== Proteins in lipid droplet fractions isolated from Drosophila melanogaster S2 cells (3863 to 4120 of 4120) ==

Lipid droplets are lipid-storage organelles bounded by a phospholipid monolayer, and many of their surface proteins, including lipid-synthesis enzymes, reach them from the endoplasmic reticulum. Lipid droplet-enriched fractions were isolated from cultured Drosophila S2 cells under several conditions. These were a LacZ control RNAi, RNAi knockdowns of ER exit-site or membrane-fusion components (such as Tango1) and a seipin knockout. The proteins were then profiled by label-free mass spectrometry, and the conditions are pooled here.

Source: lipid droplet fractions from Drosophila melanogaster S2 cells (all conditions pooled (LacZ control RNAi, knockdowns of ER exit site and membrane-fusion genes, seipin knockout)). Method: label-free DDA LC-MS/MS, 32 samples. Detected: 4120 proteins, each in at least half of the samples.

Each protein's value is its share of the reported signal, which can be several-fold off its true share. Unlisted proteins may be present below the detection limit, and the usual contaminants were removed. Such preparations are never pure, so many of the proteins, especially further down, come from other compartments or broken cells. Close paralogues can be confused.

3863. CG10082 (CG10082, isoform A) [Q9W2E9] [2 ppm, found in 16 of 32]
3864. Dmel\CG10581 (IP06402p) [Q9VP84] [2 ppm, found in 21 of 32]
3865. Cnb (Centrobin, isoform A) [Q9I7U5] [2 ppm, found in 25 of 32]
3866. Mes2 (Mesoderm-expressed 2, isoform B) [Q9VNP3] [2 ppm, found in 22 of 32]
3867. Gfat2 (glutamine--fructose-6-phosphate transaminase (isomerizing)) [Q9VAW3] [2 ppm, found in 23 of 32]
3868. Spt20 (SAGA complex subunit Spt20) [Q9VU86] [2 ppm, found in 18 of 32]
3869. CG14230 (Probable RNA-binding protein CG14230) [Q9VWD4] [2 ppm]
3870. Dmel\CG7379 (Inhibitor of growth protein) [Q9VEF5] [2 ppm, found in 30 of 32]
3871. Orc1 (Origin recognition complex subunit 1) [O16810] [2 ppm, found in 17 of 32]
3872. EG:140G11.5 (Thioredoxin domain-containing protein 17) [Q9U1K7] [2 ppm, found in 23 of 32]
3873. Coq4 (Ubiquinone biosynthesis protein COQ4 homolog, mitochondrial) [Q9VVG6] [2 ppm, found in 22 of 32]
3874. CG9249 (CG9249, isoform B) [E1JHN2] [2 ppm, found in 19 of 32]
3875. Clic (Chloride intracellular channel Clic) [Q9VY78] [1.9 ppm, found in 20 of 32]
3876. gfzf (GST-containing FLYWCH zinc-finger protein) [Q6NP69] [1.9 ppm, found in 26 of 32]
3877. Dmel\CG13367 (EG:115C2.8 protein) [Q9W5E2] [1.9 ppm, found in 28 of 32]
3878. Cks85A (Cyclin-dependent kinases regulatory subunit) [Q9VHN1] [1.9 ppm, found in 29 of 32]
3879. Debcl (BG1) [Q9V9C8] [1.9 ppm, found in 22 of 32]
3880. Dmel\CG17272 (Myosin-2 essential light chain) [Q9VDI3] [1.9 ppm, found in 28 of 32]
3881. CG3603 (CG3603, isoform A) [Q9W4U2] [1.9 ppm, found in 16 of 32]
3882. trr (Histone-lysine N-methyltransferase trr) [Q8IRW8] [1.9 ppm, found in 29 of 32]
3883. GstE7 (Glutathione S transferase E7) [A1ZB72] [1.9 ppm, found in 18 of 32]
3884. msl-1 (Protein male-specific lethal-1) [P50535] [1.9 ppm, found in 30 of 32]
3885. Nadsyn (Glutamine-dependent NAD(+) synthetase) [Q9VYA0] [1.9 ppm, found in 24 of 32]
3886. Nup37 (Nucleoporin Nup37) [Q9VBU8] [1.9 ppm, found in 21 of 32]
3887. Hydr2 (Abhydrolase domain-containing protein 2) [Q24093] [1.9 ppm, found in 25 of 32]
3888. Mmp2 (Matrix metalloproteinase-2) [Q8MPP3] [1.9 ppm, found in 29 of 32]
3889. mxc (Multi sex combs) [Q9W363] [1.9 ppm, found in 24 of 32]
3890. CG18004-RA (CG18004, isoform A) [A1Z8D5] [1.9 ppm, found in 23 of 32]
3891. CG32306 (CG42669, isoform E) [E1JIB9] [1.9 ppm, found in 23 of 32]
3892. Alg9 (Alpha-1,2-mannosyltransferase Alg9) [Q9VBV8] [1.9 ppm, found in 22 of 32]
3893. Regnase-1 (LD08718p) [Q8T0D9] [1.9 ppm, found in 28 of 32]
3894. CG5543 (Gastrulation defective protein 1 homolog) [Q9W1J3] [1.9 ppm, found in 20 of 32]
3895. Otud6 (ubiquitinyl hydrolase 1) [Q9VUN9] [1.8 ppm, found in 22 of 32]
3896. aPKC (Atypical protein kinase C) [A1Z9X0] [1.8 ppm, found in 22 of 32]
3897. stmA (Protein EFR3 homolog cmp44E) [Q8IGJ0] [1.8 ppm, found in 20 of 32]
3898. Itgbn (Integrin beta-nu) [Q27591] [1.8 ppm, found in 16 of 32]
3899. Pfdn2 (Probable prefoldin subunit 2) [Q9VTE5] [1.8 ppm, found in 25 of 32]
3900. Rtel1 (Regulator of telomere elongation helicase 1 homolog) [Q9W484] [1.8 ppm, found in 23 of 32]
3901. uri (Unconventional prefoldin RPB5 interactor-like protein) [Q9W148] [1.8 ppm, found in 26 of 32]
3902. Rbf2 (RE32990p) [Q9VF04] [1.8 ppm, found in 18 of 32]
3903. Actn (Alpha-actinin, sarcomeric) [P18091] [1.8 ppm, found in 22 of 32]
3904. CG7408 (CG7408, isoform B) [Q9VVM1] [1.8 ppm, found in 17 of 32]
3905. Dmel\CG15525 (MIP04834p) [Q9VAC7] [1.8 ppm, found in 17 of 32]
3906. dik (Diskette) [Q9VWZ1] [1.8 ppm, found in 26 of 32]
3907. L [Q7JXA2] [1.8 ppm, found in 19 of 32]
3908. Dmel\CG31436 (IP12392p) [Q8IMT3] [1.8 ppm, found in 23 of 32]
3909. Nnf1a (Nnf1a) [Q7JZC9] [1.8 ppm, found in 22 of 32]
3910. CG8414 (Polynucleotide 5'-hydroxyl-kinase NOL9) [A1ZA92] [1.8 ppm, found in 20 of 32]
3911. NitFhit (Nitrilase and fragile histidine triad fusion protein NitFhit) [O76464] [1.8 ppm, found in 22 of 32]
3912. mRpL30 (Large ribosomal subunit protein uL30m) [Q9W4I3] [1.8 ppm, found in 21 of 32]
3913. CCDC151 (Coiled-coil domain containing protein 151) [Q9VTQ3] [1.8 ppm, found in 16 of 32]
3914. peg (Protein pegasus) [Q9VDG1] [1.7 ppm, found in 26 of 32]
3915. Cndp2 (Carnosine dipeptidase 2, isoform A) [Q8MT58] [1.7 ppm, found in 24 of 32]
3916. rig (Gem-associated protein 5) [Q86BY9] [1.7 ppm, found in 22 of 32]
3917. EG:22E5.7 (GH10944p) [Q9W531] [1.7 ppm, found in 21 of 32]
3918. LIMK1 (LIM-kinase1, isoform F) [E1JJM8] [1.7 ppm, found in 29 of 32]
3919. CG7536 (CG7536, isoform A) [Q9VWZ2] [1.7 ppm, found in 25 of 32]
3920. yem (yemanuclein) [P25992] [1.7 ppm, found in 21 of 32]
3921. p47 (GH01724p) [Q7K3Z3] [1.7 ppm, found in 24 of 32]
3922. Mcr (LD23292p) [Q9VLT3] [1.7 ppm, found in 21 of 32]
3923. brat (Protein brain tumor) [Q8MQJ9] [1.7 ppm, found in 21 of 32]
3924. SCCRO (DCN1-like protein 1) [Q9VUQ8] [1.7 ppm, found in 24 of 32]
3925. Arpc3A (Arpc3A, isoform D) [Q9VF28] [1.7 ppm, found in 26 of 32]
3926. ade3 (CG31908, isoform A) [Q8T9H8] [1.7 ppm, found in 24 of 32]
3927. PolZ2 (DNA polymerase zeta subunit 2) [Q9VNE1] [1.7 ppm, found in 21 of 32]
3928. dCCS3 (GH11618p) [Q8T0S3] [1.7 ppm, found in 23 of 32]
3929. CG1271 (CG1271, isoform D) [Q8I940] [1.7 ppm, found in 23 of 32]
3930. BEST:LD39762 (LD41638p) [Q9W4D1] [1.7 ppm, found in 25 of 32]
3931. TfIIEalpha (General transcription factor IIE subunit 1) [O96880] [1.7 ppm, found in 23 of 32]
3932. Arp6 (Actin-related protein 6) [P45890] [1.7 ppm, found in 29 of 32]
3933. Polr2I (DNA-directed RNA polymerase II subunit RPB9) [P36958] [1.7 ppm, found in 19 of 32]
3934. Dmel\CG30339 (RE54230p) [Q8SXR4] [1.7 ppm, found in 21 of 32]
3935. PpV (Serine/threonine-protein phosphatase 6 catalytic subunit) [Q27884] [1.6 ppm, found in 19 of 32]
3936. Fdh (Alcohol dehydrogenase class-3) [P46415] [1.6 ppm, found in 19 of 32]
3937. Orc4 (Origin recognition complex subunit 4) [Q9W102] [1.6 ppm, found in 23 of 32]
3938. KP78a (Serine/threonine-protein kinase par-1) [Q9VGP9] [1.6 ppm, found in 18 of 32]
3939. Rcd2 (RE54525p) [Q8SXY5] [1.6 ppm, found in 22 of 32]
3940. Dmel\CG3698 (Uncharacterized protein) [Q9VPB4] [1.6 ppm, found in 29 of 32]
3941. CG1523 (DDB1- and CUL4-associated factor 10 homolog) [Q9VAT2] [1.6 ppm, found in 21 of 32]
3942. grsm (Granny smith, isoform D) [Q9V3D8] [1.6 ppm, found in 26 of 32]
3943. mRpL55 (Large ribosomal subunit protein mL55) [Q9VE04] [1.6 ppm, found in 19 of 32]
3944. Dmel\CG15386 (Uncharacterized protein) [Q9VQ88] [1.6 ppm, found in 22 of 32]
3945. Atg12 (Autophagy protein 12-like) [Q9VTU1] [1.6 ppm, found in 20 of 32]
3946. Cap-D3 (Chromosome associated protein D3, isoform A) [Q9VMQ4] [1.6 ppm, found in 22 of 32]
3947. regucalcin (Regucalcin homologue) [Q9VYR1] [1.6 ppm, found in 19 of 32]
3948. edin (Elevated during infection) [Q8IQR7] [1.6 ppm, found in 23 of 32]
3949. CycC (Cyclin-C) [P25008] [1.6 ppm, found in 21 of 32]
3950. Naxd (ATP-dependent (S)-NAD(P)H-hydrate dehydratase) [Q9VVW8] [1.6 ppm, found in 22 of 32]
3951. Myb (Myb protein) [P04197] [1.5 ppm, found in 24 of 32]
3952. p130CAS (Crk-associated substrate) [Q7KVE5] [1.5 ppm, found in 23 of 32]
3953. morgue (E2 ubiquitin-conjugating enzyme) [Q9Y165] [1.5 ppm, found in 24 of 32]
3954. Inx2 (Innexin inx2) [Q9V427] [1.5 ppm, found in 21 of 32]
3955. Dmel\CG3548 (Regulatory protein zeste) [Q9W140] [1.5 ppm, found in 22 of 32]
3956. CG32850 (CG32850, isoform A) [Q8SX35] [1.5 ppm, found in 21 of 32]
3957. CG12024 (CG12024, isoform B) [Q8IRG7] [1.5 ppm, found in 17 of 32]
3958. anon-WO0118547.264 (RH14937p) [Q9VA92] [1.5 ppm, found in 18 of 32]
3959. mTerf5 (Transcription termination factor 5, mitochondrial) [Q9VEB4] [1.5 ppm, found in 20 of 32]
3960. Prp16 (RNA helicase) [Q9VY54] [1.5 ppm, found in 26 of 32]
3961. trk (Protein trunk) [Q24155] [1.5 ppm, found in 19 of 32]
3962. Swip-1 (EF-hand domain-containing protein D2 homolog) [Q9VJ26] [1.5 ppm, found in 18 of 32]
3963. Larp7 (La-related protein 7) [Q9W362] [1.5 ppm, found in 22 of 32]
3964. fru (Sex determination protein fruitless) [Q8IN81] [1.5 ppm, found in 21 of 32]
3965. ttk (Protein tramtrack, beta isoform) [P17789] [1.5 ppm, found in 22 of 32]
3966. sol (Calpain-D) [P27398] [1.5 ppm, found in 16 of 32]
3967. Stard7 (LD05321p) [Q9VJZ2] [1.5 ppm, found in 20 of 32]
3968. zfh1 (Zinc finger protein 1) [P28166] [1.5 ppm, found in 21 of 32]
3969. Galk (GH11113p) [Q95U34] [1.5 ppm, found in 20 of 32]
3970. Timmdc1 (Complex I assembly factor TIMMDC1, mitochondrial) [P81928] [1.5 ppm, found in 18 of 32]
3971. px (Plexus, isoform A) [Q9W244] [1.4 ppm, found in 16 of 32]
3972. CG4586 (Acyl-coenzyme A oxidase) [Q9W3U0] [1.4 ppm, found in 19 of 32]
3973. neur (Protein neuralized) [P29503] [1.4 ppm, found in 22 of 32]
3974. mRpS18A (Large ribosomal subunit protein mL66) [Q9VHQ0] [1.4 ppm, found in 21 of 32]
3975. Dmel\CG8441 (LD38910p) [Q7K1V1] [1.4 ppm, found in 23 of 32]
3976. PpD3 (protein-serine/threonine phosphatase) [Q9VH81] [1.4 ppm, found in 17 of 32]
3977. Drep-4 (DNAation factor-related protein 4) [Q9V3H0] [1.4 ppm, found in 20 of 32]
3978. Hakai (E3 ubiquitin-protein ligase Hakai) [M9PBE2] [1.4 ppm, found in 31 of 32]
3979. Ts (Thymidylate synthase) [O76511] [1.4 ppm, found in 23 of 32]
3980. Dmel\CG4610 (GH24245p) [Q9W245] [1.4 ppm, found in 18 of 32]
3981. Dmel\CG2641 (FI24305p1) [Q9VI00] [1.4 ppm, found in 18 of 32]
3982. Mct1 (EG:103B4.3 protein) [Q9W509] [1.4 ppm, found in 20 of 32]
3983. Mis12 (Mis12) [Q9VS01] [1.4 ppm, found in 29 of 32]
3984. sbb (Brakeless-A) [Q9NBW0] [1.4 ppm, found in 23 of 32]
3985. mtTFB1 (Dimethyladenosine transferase 1, mitochondrial) [Q9VTM5] [1.4 ppm, found in 21 of 32]
3986. raskol (Ras GTPase-activating protein raskol) [Q8T498] [1.4 ppm, found in 27 of 32]
3987. 18w (18 wheeler) [A1ZBR2] [1.4 ppm, found in 28 of 32]
3988. CycA (G2/mitotic-specific cyclin-A) [P14785] [1.4 ppm, found in 19 of 32]
3989. trpl (Transient-receptor-potential-like protein) [P48994] [1.4 ppm, found in 22 of 32]
3990. Ns4 (Guanine nucleotide-binding protein-like 1) [Q9VIJ9] [1.4 ppm, found in 17 of 32]
3991. cbs (Centrosomins beautiful sister) [Q7K4K7] [1.4 ppm, found in 21 of 32]
3992. Dmel\CG2921 (Sugar phosphate phosphatase) [Q9W298] [1.3 ppm, found in 20 of 32]
3993. Dmel\CG7744 (FI17509p1) [A1ZBL2] [1.3 ppm, found in 21 of 32]
3994. i207 (FI20216p1) [Q9W550] [1.3 ppm, found in 22 of 32]
3995. CTCF (CTCF) [Q9VS55] [1.3 ppm, found in 29 of 32]
3996. l(2)10685 (NOL1/NOP2/Sun domain family member 4) [Q9VPX3] [1.3 ppm, found in 20 of 32]
3997. G9a (G9a, isoform A) [Q95RU8] [1.3 ppm, found in 17 of 32]
3998. msl-3 (Protein male-specific lethal-3) [P50536] [1.3 ppm, found in 21 of 32]
3999. Dmel\CG6040 (Serine-rich adhesin for platelets) [Q9VE02] [1.3 ppm, found in 20 of 32]
4000. Cdc23 (Cdc23, isoform A) [Q9I7L8] [1.3 ppm, found in 22 of 32]
4001. CG7646 (CG7646, isoform A) [Q9VW66] [1.3 ppm, found in 18 of 32]
4002. TMS1 [Q9VV58] [1.3 ppm, found in 18 of 32]
4003. Eaf6 (Chromatin modification-related protein MEAF6) [Q9VRN3] [1.3 ppm, found in 27 of 32]
4004. CG1317-RB (CG1317, isoform B) [Q9W023] [1.3 ppm, found in 30 of 32]
4005. tamo (Protein tamozhennic) [Q9W1A4] [1.3 ppm, found in 21 of 32]
4006. Dmel\CG4612 (LD36772p) [Q9W158] [1.3 ppm, found in 19 of 32]
4007. Uba2 (SUMO-activating enzyme subunit) [Q7KUA4] [1.3 ppm, found in 23 of 32]
4008. CG5026 (CG5026, isoform A) [Q8SZY7] [1.3 ppm, found in 18 of 32]
4009. MCU (Calcium uniporter protein, mitochondrial) [Q8IQ70] [1.3 ppm, found in 20 of 32]
4010. l(3)07882 (Nucleolar protein 14 homolog) [Q9VEJ2] [1.3 ppm, found in 18 of 32]
4011. CG13381 (GEO10739p1) [Q4V604] [1.3 ppm, found in 16 of 32]
4012. ldbr (Lariat debranching enzyme) [Q9VSD7] [1.3 ppm, found in 18 of 32]
4013. Mob2 (MOB kinase activator-like 2) [Q8IQG1] [1.2 ppm, found in 19 of 32]
4014. Dmel\CG5611 (IP11341p) [Q9VB17] [1.2 ppm, found in 26 of 32]
4015. krz (Kurtz) [Q9V393] [1.2 ppm, found in 18 of 32]
4016. Fum2 (fumarate hydratase) [Q9W3X5] [1.2 ppm, found in 20 of 32]
4017. Cks30A (Cyclin-dependent kinases regulatory subunit) [Q24152] [1.2 ppm, found in 22 of 32]
4018. CG14408-RC (CG14408, isoform D) [B7Z0Y5] [1.2 ppm, found in 16 of 32]
4019. CG11109-RB (CG11109, isoform A) [Q9VNQ1] [1.2 ppm, found in 21 of 32]
4020. TAF1C-like (LD41005p) [Q9W2G5] [1.2 ppm, found in 23 of 32]
4021. CG6656 (CG6656, isoform B) [Q9VD68] [1.2 ppm, found in 20 of 32]
4022. Dmel\CG14174 (Nucleolus and neural progenitor protein-like N-terminal domain-containing protein) [Q9VT39] [1.2 ppm, found in 20 of 32]
4023. Tsp96F (Tetraspanin) [Q9V3X2] [1.2 ppm, found in 17 of 32]
4024. CG2617 (CG2617, isoform A) [Q9VIK5] [1.2 ppm, found in 17 of 32]
4025. rb (Ruby, isoform A) [Q9W4K1] [1.2 ppm, found in 18 of 32]
4026. Las (Lipoyl synthase, mitochondrial) [Q7JQW6] [1.2 ppm, found in 18 of 32]
4027. lilli (AF4/FMR2 family member lilli) [Q9VQI9] [1.2 ppm, found in 19 of 32]
4028. Brd7-9 (Bromodomain containing 7/9) [Q9VLX2] [1.2 ppm, found in 24 of 32]
4029. Ids (Iduronate 2-sulfatase) [Q9VZP8] [1.2 ppm, found in 21 of 32]
4030. arm (Armadillo segment polarity protein) [P18824] [1.2 ppm, found in 24 of 32]
4031. nonA-l (Protein no-on-transient A) [Q24113] [1.2 ppm, found in 19 of 32]
4032. alpha4GT1 (Alpha4GT1) [Q9VQK4] [1.2 ppm, found in 19 of 32]
4033. cg11403 (DNA 5'-3' helicase) [Q9XZS9] [1.2 ppm, found in 24 of 32]
4034. Klp31E (Klp31E, isoform E) [E1JHE1] [1.1 ppm, found in 25 of 32]
4035. CHES-1-like (Checkpoint suppressor homologue, isoform C) [M9PDZ5] [1.1 ppm, found in 23 of 32]
4036. gammaTub37C (Tubulin gamma-2 chain) [P42271] [1.1 ppm, found in 18 of 32]
4037. CG7457 (Tonsoku-like protein) [Q9VSA4] [1.1 ppm, found in 21 of 32]
4038. Arfrp1 (ADP-ribosylation factor-related protein 1) [Q9W389] [1.1 ppm, found in 16 of 32]
4039. Tdg (G/T mismatch-specific thymine DNA glycosylase) [Q9V4D8] [1.1 ppm, found in 30 of 32]
4040. heph (Hephaestus, isoform Q) [E1JJ45] [1.1 ppm, found in 17 of 32]
4041. PolD2 (DNA polymerase delta subunit 2) [Q9W088] [1.1 ppm, found in 17 of 32]
4042. CG5664 (CG5664, isoform B) [M9PIG0] [1.1 ppm, found in 25 of 32]
4043. Polr3B (DNA-directed RNA polymerase III subunit RPC2) [P25167] [1.1 ppm, found in 16 of 32]
4044. mei-9 (DNA repair endonuclease XPF) [Q24087] [1.1 ppm, found in 20 of 32]
4045. CG8399 (Putative ferric-chelate reductase 1 homolog) [Q8MSU3] [1.1 ppm, found in 17 of 32]
4046. Dmel\CG8060 (BTB domain-containing protein) [A1ZAE2] [1.1 ppm, found in 19 of 32]
4047. Dmel\CG15439 (LD43150p) [Q9VQZ8] [1.1 ppm, found in 18 of 32]
4048. Slc25A46a (GH15472p) [Q9VXK8] [1.1 ppm, found in 18 of 32]
4049. CG7115-RB (CG7115, isoform D) [M9PCH3] [1.1 ppm, found in 17 of 32]
4050. Hex-A (Hexokinase A, isoform A) [Q9W330] [1.1 ppm, found in 18 of 32]
4051. Taz (Tafazzin) [Q9V6G5] [1.1 ppm, found in 19 of 32]
4052. FBXL8 (FI05230p) [Q9VAZ0] [1.1 ppm, found in 19 of 32]
4053. Acer (Angiotensin-converting enzyme-related protein) [Q9VLJ6] [1.1 ppm, found in 18 of 32]
4054. Dmel\CG3735 (Uncharacterized protein, isoform A) [Q9W1G1] [1.1 ppm, found in 17 of 32]
4055. Dmel\CG15535 (GEO10831p1) [Q9VA82] [1.1 ppm, found in 27 of 32]
4056. janA (Sex-regulated protein janus-A) [P20348] [1 ppm, found in 18 of 32]
4057. vlc (RE52822p) [A1Z6H4] [1 ppm, found in 16 of 32]
4058. Dmel\CG2063 (LP07727p) [Q7K0K1] [1 ppm, found in 21 of 32]
4059. CG3760 (Protein CDV3 homolog) [Q8MMC4] [1 ppm, found in 19 of 32]
4060. Oga (protein O-GlcNAcase) [Q9VDC9] [1 ppm, found in 22 of 32]
4061. Naxe (NAD(P)H-hydrate epimerase) [Q9W2Y3] [1 ppm, found in 16 of 32]
4062. CG14286 (UPF0488 protein CG14286) [Q9VE11] [1 ppm, found in 18 of 32]
4063. Acph-1 (Acid phosphatase 1, isoform A) [Q9VAD0] [1 ppm, found in 24 of 32]
4064. MED25 (Mediator of RNA polymerase II transcription subunit 25) [Q9VDR1] [1 ppm, found in 16 of 32]
4065. Taf4 (Transcription initiation factor TFIID subunit 4) [P47825] [1 ppm, found in 18 of 32]
4066. CG4159 (tRNA pseudouridine synthase) [Q9VDK6] [1 ppm, found in 17 of 32]
4067. Dmel\CG1575 (LD45266p) [Q9W3K4] [0.99 ppm, found in 18 of 32]
4068. sll (Adenosine 3'-phospho 5'-phosphosulfate transporter 1) [Q9VEI3] [0.99 ppm, found in 19 of 32]
4069. mRpS33 (Mitochondrial ribosomal protein S33) [Q9VEV5] [0.98 ppm, found in 19 of 32]
4070. CG2225 (CG2225, isoform B) [Q59DT1] [0.97 ppm, found in 23 of 32]
4071. Pof (Protein painting of fourth) [Q9W123] [0.96 ppm, found in 18 of 32]
4072. Lerp (Lysosomal enzyme receptor protein) [Q8IMR0] [0.96 ppm, found in 22 of 32]
4073. PAN3 (PAN2-PAN3 deadenylation complex subunit PAN3) [Q95RR8] [0.95 ppm, found in 16 of 32]
4074. CG3394 (CG3394, isoform B) [Q9W185] [0.95 ppm, found in 19 of 32]
4075. Dmel\CG15317 (IP06839p) [Q9W333] [0.94 ppm, found in 16 of 32]
4076. CG17233 (CG17233, isoform H) [M9NG75] [0.92 ppm, found in 16 of 32]
4077. CG5515-RA (CG5515, isoform A) [Q9VCB9] [0.92 ppm, found in 25 of 32]
4078. raw (Raw, isoform A) [Q9VLI4] [0.91 ppm, found in 25 of 32]
4079. CG15743 (Putative inositol monophosphatase 3) [Q9VYF2] [0.91 ppm, found in 18 of 32]
4080. mthl3 (Probable G-protein coupled receptor Mth-like 3) [Q9V818] [0.9 ppm, found in 19 of 32]
4081. CG2004 (CG2004, isoform A) [Q9W3C3] [0.9 ppm, found in 22 of 32]
4082. sigmar (Protein salivary glands marred) [Q7KVH9] [0.9 ppm, found in 20 of 32]
4083. anon-WO0118547.376 (BUD13 homolog) [Q9VC60] [0.9 ppm, found in 20 of 32]
4084. CG11030-RA (CG11030, isoform A) [Q9VMM7] [0.89 ppm, found in 16 of 32]
4085. Hmgcr (3-hydroxy-3-methylglutaryl-coenzyme A reductase) [P14773] [0.88 ppm, found in 17 of 32]
4086. CG6316 (CG32075, isoform A) [Q8SZY9] [0.87 ppm, found in 18 of 32]
4087. Slip1 (Slo-interacting protein 1) [Q8MR31] [0.86 ppm, found in 17 of 32]
4088. Dmel\CG8323 (RE38146p) [Q7JZE8] [0.85 ppm, found in 18 of 32]
4089. Alr (Sulfhydryl oxidase) [Q7KUU5] [0.84 ppm, found in 18 of 32]
4090. CdGAPr (GTPase-activating protein CdGAPr) [Q9VIS1] [0.84 ppm, found in 16 of 32]
4091. ais (Probable ATP-dependent RNA helicase DDX52) [Q9VVK8] [0.83 ppm, found in 17 of 32]
4092. Gmppa (Mannose-1-phosphate guanylyltransferase regulatory subunit alpha) [Q8SXU3] [0.83 ppm, found in 16 of 32]
4093. syd (JNK-interacting protein 3) [Q9GQF1] [0.82 ppm, found in 17 of 32]
4094. Cables1 (FI19824p1) [A1Z9G1] [0.82 ppm, found in 22 of 32]
4095. CG10445 (CG10445, isoform C) [Q9VHY2] [0.81 ppm, found in 20 of 32]
4096. Sf3b5 (Splicing factor 3B subunit 5) [Q9VHI4] [0.78 ppm, found in 16 of 32]
4097. CG30497 (CG30497, isoform A) [A1Z743] [0.76 ppm, found in 21 of 32]
4098. mei-218 (FI21203p1) [Q0KHR4] [0.74 ppm, found in 17 of 32]
4099. CG34365 (CG34365, isoform F) [A8DYE4] [0.73 ppm, found in 29 of 32]
4100. Mcm10 (Protein MCM10 homolog) [Q9VIE6] [0.72 ppm, found in 16 of 32]
4101. CG11178 (CG11178, isoform A) [Q9VYB2] [0.7 ppm, found in 17 of 32]
4102. CG11141 (WD repeat-containing protein CG11141) [Q6NLL1] [0.7 ppm, found in 17 of 32]
4103. Ide (Insulin-degrading enzyme) [P22817] [0.69 ppm, found in 16 of 32]
4104. Dmel\CG17996 (COX assembly mitochondrial protein) [Q9VJJ1] [0.67 ppm, found in 16 of 32]
4105. sfl (Bifunctional heparan sulfate N-deacetylase/N-sulfotransferase) [Q9V3L1] [0.64 ppm, found in 26 of 32]
4106. CG7255-RE (CG7255, isoform F) [Q2PDY3] [0.56 ppm, found in 18 of 32]
4107. X11L (X11L, isoform D) [M9PF12] [0.56 ppm, found in 20 of 32]
4108. cv (Crossveinless) [Q9W494] [0.55 ppm, found in 28 of 32]
4109. Mmp1 (Matrix metalloproteinase 1, isoform D) [Q8MLN6] [0.53 ppm, found in 16 of 32]
4110. CG5199-RA (CG5199, isoform A) [Q9VPF1] [0.51 ppm, found in 17 of 32]
4111. roq (RING-type E3 ubiquitin transferase) [Q9VV48] [0.51 ppm, found in 16 of 32]
4112. DnaJ-H (DnaJ homolog, isoform A) [Q9VK35] [0.51 ppm, found in 24 of 32]
4113. Hsp23 (Heat shock protein 23) [P02516] [0.5 ppm, found in 17 of 32]
4114. Nprl3 (GATOR complex protein NPRL3) [Q9VUB4] [0.48 ppm, found in 16 of 32]
4115. sm (Smooth protein) [Q7JMZ7] [0.47 ppm, found in 16 of 32]
4116. FBgn 32517 (Uncharacterized protein) [Q9VJY7] [0.41 ppm, found in 16 of 32]
4117. Taf10 (Transcription initiation factor TFIID subunit 10) [Q9U5W9] [0.37 ppm, found in 24 of 32]
4118. Asx (Polycomb group protein Asx) [Q9V727] [0.31 ppm, found in 18 of 32]
4119. CG11791 (CG11791, isoform B) [Q8IMU1] [0.28 ppm, found in 16 of 32]
4120. CG10660 (CG10660, isoform B) [M9PI40] [0.26 ppm, found in 17 of 32]